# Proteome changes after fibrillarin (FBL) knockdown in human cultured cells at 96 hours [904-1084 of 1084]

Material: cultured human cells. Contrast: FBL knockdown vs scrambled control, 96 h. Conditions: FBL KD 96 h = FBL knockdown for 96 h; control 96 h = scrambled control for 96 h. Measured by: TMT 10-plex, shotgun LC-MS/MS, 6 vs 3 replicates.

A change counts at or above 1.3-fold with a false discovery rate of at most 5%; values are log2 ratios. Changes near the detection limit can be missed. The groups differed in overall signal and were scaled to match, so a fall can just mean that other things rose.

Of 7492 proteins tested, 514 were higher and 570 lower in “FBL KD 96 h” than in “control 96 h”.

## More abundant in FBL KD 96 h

| gene | name | log2 ratio | same direction in | q |
| --- | --- | --- | --- | --- |
| RBM4B | RNA-binding protein 4B | +0.4 | 6/6 | 0.0005 |
| BRD4 | Bromodomain-containing protein 4 | +0.4 | 6/6 | 0.007 |
| DNAJC1 | DnaJ homolog subfamily C member 1 | +0.4 | 6/6 | 0.02 |
| ATG101 | Autophagy-related protein 101 | +0.4 | 6/6 | 0.01 |
| FYCO1 | FYVE and coiled-coil domain-containing protein 1 | +0.4 | 6/6 | 0.0002 |
| ABCC4 | ATP-binding cassette sub-family C member 4 | +0.4 | 6/6 | 0.007 |
| PKHD1L1 | Fibrocystin-L | +0.4 | 6/6 | 0.001 |
| THOC6 | THO complex subunit 6 | +0.4 | 6/6 | 0.008 |
| MLEC | Malectin | +0.4 | 6/6 | 0.009 |
| CACNA2D1 | Voltage-dependent calcium channel subunit alpha-2/delta-1 | +0.4 | 6/6 | 0.01 |
| FRMD5 | FERM domain-containing protein 5 | +0.4 | 6/6 | 0.0005 |
| UBTD2 | Ubiquitin domain-containing protein 2 | +0.4 | 6/6 | 0.04 |
| UBTD1 | Ubiquitin domain-containing protein 1 | +0.4 | 6/6 | 0.04 |
| CFAP36 | Cilia- and flagella-associated protein 36 | +0.4 | 6/6 | 0.01 |
| TIMM22 | Mitochondrial import inner membrane translocase subunit Tim22 | +0.4 | 6/6 | 0.02 |
| BCL9L | B-cell CLL/lymphoma 9-like protein | +0.4 | 6/6 | 0.002 |
| SFT2D1 | Vesicle transport protein SFT2A | +0.4 | 6/6 | 0.04 |
| SLC25A22 | Mitochondrial glutamate carrier 1 | +0.4 | 6/6 | 0.05 |
| NT5C | 5'(3')-deoxyribonucleotidase, cytosolic type | +0.4 | 6/6 | 0.0009 |
| GET4 | Golgi to ER traffic protein 4 homolog | +0.4 | 6/6 | 0.03 |
| SYS1 | Protein SYS1 homolog | +0.4 | 6/6 | 0.008 |
| REXO1 | RNA exonuclease 1 homolog | +0.4 | 6/6 | 0.008 |
| IFI35 | Interferon-induced 35 kDa protein | +0.4 | 6/6 | 0.002 |
| KPNA6 | Importin subunit alpha-7 | +0.4 | 6/6 | 0.0002 |
| RILP | Rab-interacting lysosomal protein | +0.4 | 6/6 | 0.05 |
| LRATD2 | Protein LRATD2 | +0.4 | 6/6 | 0.02 |
| G6PD | Glucose-6-phosphate 1-dehydrogenase | +0.4 | 6/6 | 0.0002 |
| NIT1 | Deaminated glutathione amidase | +0.4 | 6/6 | 0.002 |
| TMUB1 | Transmembrane and ubiquitin-like domain-containing protein 1 | +0.4 | 6/6 | 0.002 |
| ESRRA | Steroid hormone receptor ERR1 | +0.4 | 6/6 | 0.005 |
| COLGALT2 | Procollagen galactosyltransferase 2 | +0.4 | 6/6 | 0.0008 |
| PDXDC1 | Pyridoxal-dependent decarboxylase domain-containing protein 1 | +0.4 | 6/6 | 0.005 |
| AEN | Apoptosis-enhancing nuclease | +0.4 | 6/6 | 0.01 |
| UGP2 | UTP--glucose-1-phosphate uridylyltransferase | +0.4 | 6/6 | 0.0003 |
| PLEKHG3 | Pleckstrin homology domain-containing family G member 3 | +0.4 | 6/6 | 0.006 |
| STS | Steryl-sulfatase | +0.4 | 6/6 | 0.01 |
| WDR48 | WD repeat-containing protein 48 | +0.4 | 6/6 | 0.009 |
| ZFYVE28 | Lateral signaling target protein 2 homolog | +0.4 | 6/6 | 0.04 |
| EVI5L | EVI5-like protein | +0.4 | 6/6 | 0.0004 |
| CDC42EP4 | Cdc42 effector protein 4 | +0.4 | 6/6 | 0.003 |
| CYB5R1 | NADH-cytochrome b5 reductase 1 | +0.4 | 6/6 | 0.0007 |
| RPS6KA5 | Ribosomal protein S6 kinase alpha-5 | +0.4 | 6/6 | 0.02 |
| FCHSD1 | F-BAR and double SH3 domains protein 1 | +0.4 | 6/6 | 0.0005 |
| TBC1D2 | TBC1 domain family member 2A | +0.4 | 6/6 | 0.001 |
| RNF169 | E3 ubiquitin-protein ligase RNF169 | +0.4 | 6/6 | 0.006 |
| CCDC106 | Coiled-coil domain-containing protein 106 | +0.4 | 6/6 | 0.03 |
| ABCC1 | Multidrug resistance-associated protein 1 | +0.4 | 6/6 | 0.04 |
| RIN3 | Ras and Rab interactor 3 | +0.4 | 6/6 | 0.03 |
| Q6ZSR9 | Uncharacterized protein FLJ45252 | +0.4 | 6/6 | 0.002 |
| GALE | UDP-glucose 4-epimerase | +0.4 | 6/6 | 0.001 |
| ERN1 | Serine/threonine-protein kinase/endoribonuclease IRE1 | +0.4 | 6/6 | 0.01 |
| CTBS | Di-N-acetylchitobiase | +0.4 | 6/6 | 0.03 |
| COPS5 | COP9 signalosome complex subunit 5 | +0.4 | 6/6 | 0.0007 |
| PCNT | Pericentrin | +0.4 | 6/6 | 0.0005 |
| HNMT | Histamine N-methyltransferase | +0.4 | 6/6 | 0.007 |
| MOB1A | MOB kinase activator 1A | +0.4 | 6/6 | 0.02 |
| REPS1 | RalBP1-associated Eps domain-containing protein 1 | +0.4 | 6/6 | 0.0005 |
| MED26 | Mediator of RNA polymerase II transcription subunit 26 | +0.4 | 6/6 | 0.01 |
| SAR1B | Small COPII coat GTPase SAR1B | +0.4 | 6/6 | 0.009 |
| MTX2 | Metaxin-2 | +0.4 | 6/6 | 0.008 |
| POLB | DNA polymerase beta | +0.4 | 6/6 | 0.0005 |
| TAB3 | TGF-beta-activated kinase 1 and MAP3K7-binding protein 3 | +0.4 | 6/6 | 0.03 |
| ENTR1 | Endosome-associated-trafficking regulator 1 | +0.4 | 6/6 | 0.005 |

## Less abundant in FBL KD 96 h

| gene | protein name | log2 ratio | same direction in | q |
| --- | --- | --- | --- | --- |
| NOB1 | RNA-binding protein NOB1 | -0.4 | 6/6 | 0.001 |
| OAT | Ornithine aminotransferase, mitochondrial | -0.4 | 6/6 | 0.0008 |
| TRPM4 | Transient receptor potential cation channel subfamily M member 4 | -0.4 | 6/6 | 0.003 |
| ABCD1 | ATP-binding cassette sub-family D member 1 | -0.4 | 6/6 | 0.008 |
| NT5DC2 | 5'-nucleotidase domain-containing protein 2 | -0.4 | 6/6 | 0.002 |
| CMC2 | COX assembly mitochondrial protein 2 homolog | -0.4 | 6/6 | 0.01 |
| HEBP2 | Heme-binding protein 2 | -0.4 | 6/6 | 0.005 |
| LLPH | Protein LLP homolog | -0.4 | 6/6 | 0.01 |
| MALSU1 | Mitochondrial assembly of ribosomal large subunit protein 1 | -0.4 | 6/6 | 0.008 |
| IL18 | Interleukin-18 | -0.4 | 6/6 | 0.0005 |
| G0S2 | G0/G1 switch protein 2 | -0.4 | 6/6 | 0.04 |
| RPL28 | Large ribosomal subunit protein eL28 | -0.4 | 6/6 | 0.0003 |
| SORBS3 | Vinexin | -0.4 | 6/6 | 0.01 |
| NUSAP1 | Nucleolar and spindle-associated protein 1 | -0.4 | 6/6 | 0.03 |
| CEP170B | Centrosomal protein of 170 kDa protein B | -0.4 | 6/6 | 0.0004 |
| ZC3H15 | Zinc finger CCCH domain-containing protein 15 | -0.4 | 6/6 | 0.0006 |
| HADHA | Trifunctional enzyme subunit alpha, mitochondrial | -0.4 | 6/6 | 0.007 |
| ERI1 | 3'-5' exoribonuclease 1 | -0.4 | 6/6 | 0.001 |
| TSEN34 | tRNA-splicing endonuclease subunit Sen34 | -0.4 | 6/6 | 0.006 |
| MAGED2 | Melanoma-associated antigen D2 | -0.4 | 6/6 | 0.003 |
| YARS1 | Tyrosine--tRNA ligase, cytoplasmic | -0.4 | 6/6 | 0.005 |
| UNC119B | Protein unc-119 homolog B | -0.4 | 6/6 | 0.0003 |
| TTC4 | Tetratricopeptide repeat protein 4 | -0.4 | 6/6 | 0.007 |
| ASL | Argininosuccinate lyase | -0.4 | 6/6 | 0.0004 |
| RPL26L1 | Ribosomal protein uL24-like | -0.4 | 6/6 | 0.0005 |
| SP1 | Transcription factor Sp1 | -0.4 | 6/6 | 0.006 |
| SEPTIN11 | Septin-11 | -0.4 | 6/6 | 0.0004 |
| NNT | NAD(P) transhydrogenase, mitochondrial | -0.4 | 6/6 | 0.0001 |
| DTNA | Dystrobrevin alpha | -0.4 | 6/6 | 0.001 |
| TTK | Dual specificity protein kinase TTK | -0.4 | 6/6 | 0.03 |
| PTPN11 | Tyrosine-protein phosphatase non-receptor type 11 | -0.4 | 6/6 | 0.02 |
| GAMT | Guanidinoacetate N-methyltransferase | -0.4 | 6/6 | 0.01 |
| SEPTIN10 | Septin-10 | -0.4 | 6/6 | 0.02 |
| TOP2B | DNA topoisomerase 2-beta | -0.4 | 6/6 | 0.002 |
| HERC5 | E3 ISG15--protein ligase HERC5 | -0.4 | 6/6 | 0.04 |
| RFK | Riboflavin kinase | -0.4 | 6/6 | 0.005 |
| CFAP97 | Cilia- and flagella-associated protein 97 | -0.4 | 6/6 | 0.004 |
| PWP1 | Periodic tryptophan protein 1 homolog | -0.4 | 6/6 | 0.0001 |
| BCAM | Basal cell adhesion molecule | -0.4 | 6/6 | 0.02 |
| NAV2 | Neuron navigator 2 | -0.4 | 6/6 | 0.005 |
| PPP4R2 | Serine/threonine-protein phosphatase 4 regulatory subunit 2 | -0.4 | 6/6 | 0.0002 |
| GDAP1 | Ganglioside-induced differentiation-associated protein 1 | -0.4 | 6/6 | 0.0004 |
| ZNF593 | Zinc finger protein 593 | -0.4 | 6/6 | 0.04 |
| PPFIBP1 | Liprin-beta-1 | -0.4 | 6/6 | 0.0001 |
| EIF4EBP1 | Eukaryotic translation initiation factor 4E-binding protein 1 | -0.4 | 6/6 | 0.04 |
| BLVRB | Flavin reductase (NADPH) | -0.4 | 6/6 | 0.002 |
| MAP7D3 | MAP7 domain-containing protein 3 | -0.4 | 6/6 | 0.003 |
| ACYP1 | Acylphosphatase-1 | -0.4 | 6/6 | 0.002 |
| RRP15 | RRP15-like protein | -0.4 | 6/6 | 0.0003 |
| FSTL1 | Follistatin-related protein 1 | -0.4 | 6/6 | 0.004 |
| PRKAA2 | 5'-AMP-activated protein kinase catalytic subunit alpha-2 | -0.4 | 6/6 | 0.0007 |
| NUDCD3 | NudC domain-containing protein 3 | -0.4 | 6/6 | 0.006 |
| C11orf98 | Uncharacterized protein C11orf98 | -0.4 | 6/6 | 0.008 |
| CASP6 | Caspase-6 | -0.4 | 6/6 | 0.02 |
| METAP2 | Methionine aminopeptidase 2 | -0.4 | 6/6 | 0.002 |
| C1orf174 | UPF0688 protein C1orf174 | -0.4 | 6/6 | 0.001 |
| DTD1 | D-aminoacyl-tRNA deacylase 1 | -0.4 | 6/6 | 0.001 |
| BLTP1 | Bridge-like lipid transfer protein family member 1 | -0.4 | 6/6 | 0.05 |
| KIF1C | Kinesin-like protein KIF1C | -0.4 | 6/6 | 0.0004 |
| CBR3 | Carbonyl reductase [NADPH] 3 | -0.4 | 6/6 | 0.01 |
| ADISSP | Adipose-secreted signaling protein | -0.4 | 6/6 | 0.0001 |
| HPS5 | BLOC-2 complex member HPS5 | -0.4 | 6/6 | 0.005 |
| MTMR10 | Myotubularin-related protein 10 | -0.4 | 6/6 | 0.0008 |
| CPNE3 | Copine-3 | -0.4 | 6/6 | 0.0002 |
| ZNF462 | Zinc finger protein 462 | -0.4 | 6/6 | 0.0003 |
| CDK2 | Cyclin-dependent kinase 2 | -0.4 | 6/6 | 0.002 |
| ACOT2 | Acyl-coenzyme A thioesterase 2, mitochondrial | -0.4 | 6/6 | 0.01 |
| CNOT6 | CCR4-NOT transcription complex subunit 6 | -0.4 | 6/6 | 0.002 |
| SCRIB | Protein scribble homolog | -0.4 | 6/6 | 0.003 |
| TBRG4 | FAST kinase domain-containing protein 4 | -0.4 | 6/6 | 0.003 |
| COA6 | Cytochrome c oxidase assembly factor 6 homolog | -0.4 | 6/6 | 0.02 |
| ZNF281 | Zinc finger protein 281 | -0.4 | 6/6 | 0.002 |
| SPC25 | Kinetochore protein Spc25 | -0.4 | 6/6 | 0.007 |
| TYSND1 | Peroxisomal leader peptide-processing protease | -0.4 | 6/6 | 0.001 |
| MGME1 | Mitochondrial genome maintenance exonuclease 1 | -0.4 | 6/6 | 0.03 |
| ACOT1 | Acyl-coenzyme A thioesterase 1 | -0.4 | 6/6 | 0.01 |
| BRMS1 | Breast cancer metastasis-suppressor 1 | -0.4 | 6/6 | 0.004 |
| SLC25A29 | Mitochondrial basic amino acids transporter | -0.4 | 6/6 | 0.003 |
| SDHAF2 | Succinate dehydrogenase assembly factor 2, mitochondrial | -0.4 | 6/6 | 0.05 |
| VAMP4 | Vesicle-associated membrane protein 4 | -0.4 | 6/6 | 0.02 |
| DDX49 | Probable ATP-dependent RNA helicase DDX49 | -0.4 | 6/6 | 0.001 |
| EPS8 | Epidermal growth factor receptor kinase substrate 8 | -0.4 | 6/6 | 0.002 |
| GYG1 | Glycogenin-1 | -0.4 | 6/6 | 0.0005 |
| COPRS | Coordinator of PRMT5 and differentiation stimulator | -0.4 | 6/6 | 0.02 |
| SORD | Sorbitol dehydrogenase | -0.4 | 6/6 | 0.0007 |
| GRSF1 | G-rich sequence factor 1 | -0.4 | 6/6 | 0.0002 |
| RBPJ | Recombining binding protein suppressor of hairless | -0.4 | 6/6 | 0.002 |
| RPS6KB2 | Ribosomal protein S6 kinase beta-2 | -0.4 | 6/6 | 0.0007 |
| AGAP3 | Arf-GAP with GTPase, ANK repeat and PH domain-containing protein 3 | -0.4 | 6/6 | 0.005 |
| RNF4 | E3 ubiquitin-protein ligase RNF4 | -0.4 | 6/6 | 0.01 |
| CLIC3 | Chloride intracellular channel protein 3 | -0.4 | 6/6 | 0.02 |
| AK4 | Adenylate kinase 4, mitochondrial | -0.4 | 6/6 | 0.007 |
| DCK | Deoxycytidine kinase | -0.4 | 6/6 | 0.003 |
| C3orf38 | Uncharacterized protein C3orf38 | -0.4 | 6/6 | 0.03 |
| ALDOA | Fructose-bisphosphate aldolase A | -0.4 | 6/6 | 0.0002 |
| CAT | Catalase | -0.4 | 6/6 | 0.002 |
| MYO5A | Unconventional myosin-Va | -0.4 | 6/6 | 0.002 |
| EPB41L5 | Band 4.1-like protein 5 | -0.4 | 6/6 | 0.003 |
| LYN | Tyrosine-protein kinase Lyn | -0.4 | 6/6 | 0.002 |
| PCGF5 | Polycomb group RING finger protein 5 | -0.4 | 6/6 | 0.005 |
| WBP2 | WW domain-binding protein 2 | -0.4 | 6/6 | 0.01 |
| DHCR7 | 7-dehydrocholesterol reductase | -0.4 | 6/6 | 0.01 |
| WRNIP1 | ATPase WRNIP1 | -0.4 | 6/6 | 0.0005 |
| WDR70 | WD repeat-containing protein 70 | -0.4 | 6/6 | 0.006 |
| FKBP9 | Peptidyl-prolyl cis-trans isomerase FKBP9 | -0.4 | 6/6 | 0.0002 |
| FPGS | Folylpolyglutamate synthase, mitochondrial | -0.4 | 6/6 | 0.05 |
| SP100 | Nuclear autoantigen Sp-100 | -0.4 | 6/6 | 0.002 |
| SCCPDH | Saccharopine dehydrogenase-like oxidoreductase | -0.4 | 6/6 | 0.0003 |
| CRIP2 | Cysteine-rich protein 2 | -0.4 | 6/6 | 0.02 |
| GALK1 | Galactokinase | -0.4 | 6/6 | 0.0003 |
| UBAP2 | Ubiquitin-associated protein 2 | -0.4 | 6/6 | 0.003 |
| DDX47 | Probable ATP-dependent RNA helicase DDX47 | -0.4 | 6/6 | 0.0007 |
| ZEB1 | Zinc finger E-box-binding homeobox 1 | -0.4 | 6/6 | 0.003 |
| PARL | Presenilin-associated rhomboid-like protein, mitochondrial | -0.4 | 6/6 | 0.05 |
| WDR37 | WD repeat-containing protein 37 | -0.4 | 6/6 | 0.04 |
| IRAK4 | Interleukin-1 receptor-associated kinase 4 | -0.4 | 6/6 | 0.003 |
| ILK | Scaffold protein ILK | -0.4 | 6/6 | 0.0002 |
| PSTPIP2 | Proline-serine-threonine phosphatase-interacting protein 2 | -0.4 | 6/6 | 0.01 |